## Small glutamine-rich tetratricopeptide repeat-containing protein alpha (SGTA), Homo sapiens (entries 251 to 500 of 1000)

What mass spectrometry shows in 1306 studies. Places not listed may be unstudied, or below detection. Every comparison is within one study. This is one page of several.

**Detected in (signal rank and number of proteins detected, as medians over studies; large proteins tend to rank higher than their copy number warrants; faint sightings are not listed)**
  SK-MEL-28 cells; rank 1300 of 7000 (2 studies, 1100 to 1600)
  pancreatic duct-like organoids; rank 1100 of 5200 (2 studies, 850 to 1400)
  SUP-T1 cells; rank 830 of 2700 (2 studies, 610 to 1100)
  MM6 cells; rank 1200 of 5900 (1 study)
  MRC-5 cells; rank 1100 of 4700 (2 studies, 1000 to 1200)
  HT-29 cells; rank 1400 of 7500 (5 studies, 1100 to 1900)
  ChiPS4 cells; rank 1000 of 3900 (1 study)
  A549 cells; rank 1300 of 6200 (29 studies, middle half 1100 to 1700)
  SW480 cells; rank 1300 of 6700 (8 studies, middle half 1100 to 1700)
  iPSC-derived cardiomyocyte differentiation culture; rank 1100 of 4400 (1 study)
  Expi293F cells; rank 940 of 3400 (1 study)
  A1847 cells; rank 1100 of 4400 (1 study)
  LS174T cells; rank 1100 of 4700 (2 studies)
  blood serum; rank 590 of 1300 (1 study)
  OCI cells; rank 870 of 2900 (1 study)
  coronary artery endothelial cells; rank 1000 of 3900 (4 studies, 950 to 1100)
  pancreatic neuroendocrine neoplasm; rank 1400 of 7000 (1 study)
  THP-1 cells; rank 1100 of 4800 (17 studies, middle half 920 to 1400)
  HUVEC-CS cells; rank 1300 of 5900 (1 study)
  EOL-1 cells; rank 1200 of 5900 (1 study)
  HL-60 cells; rank 1100 of 4600 (6 studies, 370 to 1700)
  pericytes (Homo sapiens with Human immunodeficiency virus 1 with Severe acute respiratory syndrome coronavirus 2); rank 1300 of 6500 (1 study)
  left ventricle; rank 1200 of 5000 (5 studies, 960 to 1900)
  iPSC-derived cardiomyocytes; rank 1300 of 6000 (7 studies, 940 to 2700)
  OVCAR-3 cells; rank 1400 of 7300 (3 studies, 1100 to 3900)
  OCI-AML2 cells; rank 1200 of 5200 (2 studies, 940 to 1500)
  dental pulp stem cells; rank 1100 of 4400 (1 study)
  LNCaP-abl cells; rank 720 of 1900 (1 study)
  HMC3 cells; rank 1500 of 8100 (2 studies, 860 to 2100)
  PLB-985 cells; rank 1300 of 5900 (1 study)
  A375R cells; rank 1300 of 5600 (1 study)
  iPSC-derived podocytes; rank 980 of 3400 (1 study)
  melanoma; rank 1400 of 7300 (3 studies, 740 to 2700)
  MOLT-16 cells; rank 970 of 3400 (1 study)
  HaCaT cells (Homo sapiens with Human alphaherpesvirus 1); rank 1300 of 5800 (1 study)
  HEK293T cells (Homo sapiens with Human immunodeficiency virus 1); rank 470 of 800 (1 study)
  kidney tubular epithelial cells; rank 1600 of 9200 (1 study)
  A375 cells; rank 1300 of 5800 (15 studies, middle half 980 to 1400)
  1BR3-hTERT cells; rank 1500 of 7400 (1 study)
  mesenchymal stem cells; rank 1300 of 6300 (3 studies, 520 to 1400)
  HT-1080 cells; rank 1200 of 5000 (5 studies, 860 to 2100)
  prefrontal cortex; rank 1600 of 8500 (1 study)
  SK-BR-3 cells; rank 1300 of 5600 (3 studies, 570 to 3400)
  A549 cells (Homo sapiens with Influenza B virus); rank 1200 of 5300 (1 study)
  BJ-5ta cells; rank 1400 of 6400 (1 study)
  RS4;11 cells; rank 1300 of 5800 (1 study)
  Calu-3 cells (Homo sapiens with Severe acute respiratory syndrome coronavirus 2); rank 1500 of 7400 (4 studies, 850 to 2000)
  fibroblasts (Homo sapiens with Murine respirovirus); rank 1500 of 7300 (1 study)
  substantia nigra; rank 1200 of 4800 (3 studies, 990 to 1600)
  NCI-H1975 cells; rank 1300 of 5500 (2 studies, 1200 to 1300)
  SW1990 cells; rank 1400 of 7000 (1 study)
  Huh7 xenograft tumor (Homo sapiens with Mus musculus); rank 1100 of 4400 (1 study)
  HFFF-TERT fibroblasts (Homo sapiens with Human betaherpesvirus 5); rank 1400 of 7000 (2 studies, 950 to 1900)
  OVCAR-8 cells; rank 1400 of 6300 (2 studies, 770 to 2000)
  occipital cortex; rank 1100 of 3800 (1 study)
  SD-1 cells; rank 1300 of 5700 (1 study)
  KBM-7 cells; rank 1500 of 7500 (1 study)
  Huh7 cells; rank 1400 of 6900 (13 studies, middle half 890 to 2000)
  HCA2 fibroblasts; rank 780 of 2000 (1 study)
  HEK293T cells (Homo sapiens with Human immunodeficiency virus 2); rank 500 of 820 (1 study)
  ACHN cells; rank 1000 of 3400 (1 study)
  PNT1A cells; rank 1300 of 5300 (1 study)
  Panc 10.05 cells; rank 1300 of 5500 (1 study)
  lung microvascular endothelial cells; rank 1200 of 4600 (1 study)
  prostate cancer organoids; rank 1500 of 7100 (1 study)
  UM-UC-3 cells; rank 1100 of 4100 (2 studies, 1100 to 1200)
  LNCaP cells; rank 1200 of 5000 (8 studies, middle half 920 to 1500)
  differentiated SH-SY5Y cells; rank 640 of 1300 (1 study)
  lung adenocarcinoma cells; rank 1500 of 7100 (2 studies, 660 to 2300)
  umbilical vein endothelial cells; rank 1100 of 4100 (6 studies, 940 to 1500)
  Huh7 cells (Homo sapiens with Poliovirus); rank 750 of 1800 (1 study)
  SCC13 cells; rank 1200 of 4400 (1 study)
  Huh-7 Lunet cells; rank 920 of 2700 (1 study)
  monocyte-derived mature dendritic cells; rank 1100 of 3900 (1 study)
  A549-ACE2 cells; rank 1300 of 5700 (3 studies, 1100 to 3600)
  293T cells; rank 1300 of 5400 (2 studies, 1000 to 1600)
  BLM cells; rank 1600 of 7700 (1 study)
  embryonic stem cells; rank 1500 of 7100 (6 studies, 1100 to 2300)
  bone marrow plasma cells; rank 1300 of 4900 (2 studies, 720 to 1800)
  PC-3 cells; rank 1400 of 5800 (10 studies, middle half 1100 to 1600)
  A549 cells (Homo sapiens with Influenza A virus); rank 1500 of 7100 (4 studies, 990 to 3500)
  cytotrophoblast progenitor cells; rank 970 of 2900 (1 study)
  H1792 cells; rank 970 of 2900 (1 study)
  T24 cells; rank 1200 of 4400 (4 studies, 1000 to 1300)
  retinal pigment epithelium; rank 1500 of 7100 (1 study)
  HPDE cells; rank 910 of 2500 (1 study)
  Caki-1 cells; rank 850 of 2200 (3 studies, 640 to 1100)
  293T cells (Homo sapiens with Severe acute respiratory syndrome coronavirus 2); rank 1600 of 7600 (1 study)
  renal proximal tubular epithelial cells (Homo sapiens with BK polyomavirus); rank 1600 of 7500 (1 study)
  brain microvascular endothelial cells; rank 1300 of 4900 (5 studies, 640 to 1400)
  OV81.2 cells; rank 1600 of 7200 (1 study)
  keratinocytes; rank 1200 of 4200 (5 studies, 850 to 2000)
  reticulocytes; rank 630 of 1200 (1 study)
  H1688 cells; rank 860 of 2200 (1 study)
  Ewing sarcoma xenograft tumors (Homo sapiens with Mus musculus); rank 1400 of 5600 (1 study)
  MOLM-13 cells; rank 1300 of 4800 (4 studies, 1000 to 2200)
  DLD-1 cells; rank 1200 of 4200 (8 studies, middle half 1100 to 1300)
  CD8+ CAR-T cells; rank 1500 of 6400 (1 study)
  H4 neuroglioma cells; rank 1100 of 3500 (1 study)
  retina; rank 1200 of 4100 (2 studies, 720 to 1700)
  RMG-1 cells; rank 940 of 2500 (1 study)
  SEM cells; rank 1700 of 8100 (1 study)
  stem cell-derived cerebral organoids; rank 1400 of 5600 (1 study)
  myoblasts; rank 960 of 2700 (2 studies, 690 to 1200)
  ML-2 cells; rank 1400 of 5800 (1 study)
  renal proximal tubular epithelial cells; rank 1600 of 7500 (1 study)
  white matter; rank 1000 of 3100 (4 studies, 730 to 1500)
  THP-1 macrophages; rank 1300 of 4800 (9 studies, middle half 730 to 1600)
  143B cells; rank 1300 of 4500 (1 study)
  mature monocyte-derived dendritic cells (Homo sapiens with human herpesvirus 1); rank 1200 of 3800 (1 study)
  urothelial cells; rank 1600 of 7500 (1 study)
  monocyte-derived mature dendritic cells (Homo sapiens with Human alphaherpesvirus 1); rank 1200 of 3900 (1 study)
  MUTZ-3 cells; rank 1200 of 4200 (1 study)
  naive pluripotent stem cells; rank 1200 of 4300 (1 study)
  mature monocyte-derived dendritic cells (Homo sapiens with human herpesvirus 2); rank 1200 of 3800 (1 study)
  MCF10A cells; rank 1300 of 4500 (10 studies, middle half 930 to 1700)
  N/TERT keratinocytes; rank 1300 of 4700 (1 study)
  HBEC3-KT cells; rank 1300 of 4600 (1 study)
  BxPC-3 cells; rank 1100 of 3300 (3 studies, 1100 to 1400)
  urothelial cells (Homo sapiens with BK polyomavirus); rank 1600 of 7500 (1 study)
  cerebral cortex; rank 1400 of 5500 (5 studies, 1200 to 2400)
  A549-ACE2 cells (Homo sapiens with Severe acute respiratory syndrome-related coronavirus); rank 1400 of 5700 (1 study)
  stem cell-derived cardiomyocyte aggregates; rank 1200 of 4000 (1 study)
  PL45 cells; rank 950 of 2500 (1 study)
  urothelial tumor cells; rank 1200 of 3700 (1 study)
  A549 cells (Homo sapiens with Severe acute respiratory syndrome coronavirus 2); rank 1200 of 4100 (4 studies, 830 to 1800)
  U2OS cells; rank 1300 of 5000 (19 studies, middle half 1300 to 1800)
  NIH:OVCAR-3 cells; rank 1300 of 4900 (1 study)
  SW48 cells; rank 1100 of 3400 (1 study)
  olfactory bulb; rank 1000 of 2700 (1 study)
  bone marrow reticulocytes; rank 800 of 1700 (1 study)
  MDA-MB-231 cells; rank 1200 of 4200 (39 studies, middle half 840 to 1500)
  Huh7 cells (Homo sapiens with Severe acute respiratory syndrome coronavirus 2); rank 1500 of 5900 (2 studies, 770 to 2200)
  temporal lobe; rank 1200 of 3800 (1 study)
  left ventricle myocardium; rank 800 of 1700 (2 studies, 430 to 1200)
  monocyte-derived mature dendritic cells (Homo sapiens with Human alphaherpesvirus 2); rank 1200 of 3900 (1 study)
  SKM-1 cells; rank 1500 of 6000 (1 study)
  SCaBER cells; rank 1400 of 5400 (1 study)
  KURAMOCHI cells; rank 1400 of 5100 (1 study)
  lymphoblastoid cells; rank 1200 of 3600 (2 studies, 870 to 1500)
  carotid artery; rank 910 of 2200 (1 study)
  gingival fibroblasts (Homo sapiens with Human alphaherpesvirus 1); rank 1400 of 5200 (1 study)
  aortic endothelial cells; rank 1500 of 6100 (2 studies, 1200 to 1900)
  MNT-1 cells; rank 1500 of 5800 (2 studies, 1400 to 1600)
  patient-derived tumoroids; rank 1600 of 6600 (1 study)
  low-density neutrophils; rank 1100 of 3200 (1 study)
  frontal cortex; rank 1200 of 3700 (5 studies, 1100 to 2300)
  HEL92.1.7 cells; rank 1500 of 5800 (1 study)
  SW620 cells; rank 1600 of 6500 (5 studies, 1000 to 1900)
  cervical squamous cell carcinoma cells; rank 1600 of 6300 (1 study)
  MCF7 and T47D cells; rank 1700 of 7400 (1 study)
  HepG2 cells; rank 1500 of 5800 (21 studies, middle half 1300 to 2000)
  differentiated neurons; rank 1100 of 3200 (1 study)
  UT-7 cells; rank 1500 of 5900 (1 study)
  skeletal muscle fibers; rank 980 of 2400 (2 studies, 770 to 1200)
  K029A cells; rank 1600 of 6600 (1 study)
  GSC456 glioblastoma stem cells; rank 1700 of 7000 (1 study)
  glioblastoma; rank 1200 of 3600 (7 studies, 400 to 1400)
  VL-17A cells; rank 1600 of 6100 (1 study)
  microglia; rank 1700 of 7200 (1 study)
  THP-1 cells (Homo sapiens with Semliki Forest virus); rank 1400 of 4900 (1 study)
  ACH-3P cells; rank 1000 of 2600 (1 study)
  92-1 cells; rank 1100 of 2900 (1 study)
  ME-1 cells; rank 1500 of 5800 (1 study)
  SIG-M5 cells; rank 1500 of 5800 (1 study)
  cartilage chondrocytes; rank 1100 of 3100 (1 study)
  H226 cells; rank 1100 of 3100 (1 study)
  interventricular septum; rank 1500 of 5400 (1 study)
  JHOC-5 cells; rank 1700 of 6900 (2 studies, 1200 to 2100)
  SUIT-2 cells; rank 970 of 2300 (2 studies)
  dermal fibroblasts; rank 1500 of 5300 (8 studies, middle half 1200 to 1800)
  hippocampal graft (Homo sapiens with Mus musculus); rank 1800 of 7600 (1 study)
  sperm; rank 1400 of 4500 (6 studies, 380 to 2300)
  RPTEC/TERT1 cells; rank 1200 of 3300 (2 studies, 1000 to 1300)
  intestinal organoid monolayers (Homo sapiens with microbial community); rank 1600 of 6300 (1 study)
  liver sinusoidal endothelial cells; rank 1700 of 6800 (1 study)
  OVSAHO cells; rank 1400 of 5000 (1 study)
  skeletal muscle organoids; rank 620 of 920 (1 study)
  kidney organoids; rank 1300 of 3800 (2 studies, 750 to 1800)
  cancer-associated fibroblasts; rank 1700 of 6700 (2 studies, 1300 to 2000)
  A549-ACE2 cells (Homo sapiens with Severe acute respiratory syndrome coronavirus 2); rank 1500 of 5700 (3 studies, 1100 to 3300)
  SK-N-SH cells (Homo sapiens with Japanese encephalitis virus); rank 1200 of 3200 (1 study)
  epidermal keratinocytes; rank 740 of 1300 (1 study)
  gastric cancer cell lines; rank 1800 of 7500 (1 study)
  dorsolateral prefrontal cortex; rank 1100 of 2800 (1 study)
  organotypic epidermis; rank 1700 of 6700 (1 study)
  OCI-Ly1 cells; rank 1800 of 7900 (1 study)
  Caco-2 cells (Homo sapiens with Severe acute respiratory syndrome coronavirus 2); rank 1500 of 5100 (4 studies, 1200 to 1800)
  myotubes; rank 1000 of 2500 (3 studies, 620 to 1700)
  hepatocyte-like cells; rank 1200 of 3300 (1 study)
  left atrium; rank 1500 of 5300 (1 study)
  HFFF2 cells (Homo sapiens with Human betaherpesvirus 5); rank 1700 of 6800 (1 study)
  OKF6/TERT1 cells; rank 1400 of 4100 (1 study)
  SK-N-SH cells (Homo sapiens with West Nile virus); rank 1200 of 3200 (1 study)
  A-498 cells; rank 1500 of 5300 (2 studies, 1100 to 2000)
  thymus; rank 1200 of 3100 (1 study)
  C3A cells; rank 1200 of 3400 (1 study)
  MCF-7 cells; rank 1400 of 4700 (27 studies, middle half 1200 to 1800)
  Caco-2 cells; rank 1500 of 4900 (6 studies, 1200 to 3000)
  UMRC-2 cells; rank 1000 of 2400 (1 study)
  myoblasts (Homo sapiens with Zika virus); rank 1200 of 3300 (1 study)
  iPS cells; rank 1200 of 3400 (5 studies, 780 to 1400)
  RPE1 cells; rank 1300 of 3800 (4 studies, 940 to 1700)
  right atrium; rank 1600 of 5200 (2 studies, 1400 to 1700)
  dentate gyrus; rank 1500 of 4900 (1 study)
  A431/CCKBR cells; rank 1300 of 3500 (1 study)
  fibroblasts; rank 1800 of 6800 (5 studies, 1400 to 2500)
  HaCaT cells; rank 1400 of 3900 (7 studies, 510 to 1600)
  differentiated neural progenitor cells; rank 1700 of 5900 (1 study)
  MDA-MB-415 cells; rank 1400 of 4000 (1 study)
  GP2d cells; rank 1700 of 6200 (1 study)
  Calu-3 cells; rank 1900 of 7400 (2 studies, 1200 to 2600)
  MFM223 and MDA-MB-231 cells; rank 1800 of 6900 (1 study)
  BT-20 cells; rank 1700 of 6000 (2 studies, 1500 to 1900)
  A673 cells; rank 1700 of 5900 (2 studies, 1500 to 1900)
  cultured cancer cells; rank 2000 of 8300 (1 study)
  NCI-H1568 cells; rank 1900 of 7200 (1 study)
  neuroblastoma cells; rank 1400 of 3800 (1 study)
  T cells; rank 1400 of 3700 (5 studies, 790 to 2000)
  KGN cells; rank 1400 of 4100 (3 studies, 930 to 1800)
  epidermis of skin equivalent; rank 1300 of 3700 (1 study)
  Huh1 cells; rank 1700 of 5900 (2 studies, 1500 to 1900)
  soleus muscle; rank 1700 of 5800 (1 study)
  SK-N-SH cells; rank 1300 of 3300 (1 study)
  synovial fibroblasts; rank 1400 of 4100 (2 studies, 530 to 2300)
  skin fibroblasts; rank 1400 of 4100 (9 studies, middle half 1100 to 1800)
  Caki-2 cells; rank 1300 of 3300 (1 study)
  pericytes; rank 1800 of 6500 (1 study)
  ARPE-19 cells; rank 1800 of 6600 (2 studies, 1600 to 2100)
  colorectal cancer organoids; rank 1800 of 6200 (3 studies, 1300 to 1900)
  monocyte-derived macrophages; rank 1700 of 5700 (7 studies, 1300 to 2800)
  OCI-AML3 cells; rank 1500 of 4300 (3 studies, 1200 to 1600)
  SeAx cells; rank 1300 of 3500 (1 study)
  medulla oblongata; rank 1200 of 2900 (1 study)
  endothelial cells; rank 1500 of 4300 (1 study)
  22Rv1 cells; rank 1600 of 5100 (9 studies, middle half 840 to 1900)
  SW480 and SW620 cells; rank 1400 of 3700 (1 study)
  CD34+ bone marrow cells; rank 1500 of 4100 (1 study)
  MDA-MB-468 cells; rank 1700 of 5600 (5 studies, 1300 to 3300)
  bronchial epithelial cells (Homo sapiens with Severe acute respiratory syndrome-related coronavirus); rank 1700 of 5400 (1 study)
  platelets; rank 1400 of 3500 (4 studies, 900 to 1700)
  induced hepatocytes; rank 1800 of 5900 (1 study)
  QH cells; rank 1400 of 3500 (1 study)
  granulosa cells; rank 1500 of 4000 (4 studies, 1100 to 1800)
  CaOV3 cells; rank 1700 of 5000 (1 study)
  RERF-LC-KJ cells; rank 1300 of 3300 (1 study)
  bronchial epithelial cells (Homo sapiens with Severe acute respiratory syndrome coronavirus 2); rank 1700 of 5400 (1 study)
  AML cells; rank 1800 of 5800 (4 studies, 1000 to 3200)
  A549 cells (Homo sapiens with Human adenovirus C serotype 5); rank 1800 of 5600 (1 study)
  VCaP cells; rank 1900 of 6300 (2 studies, 1400 to 2300)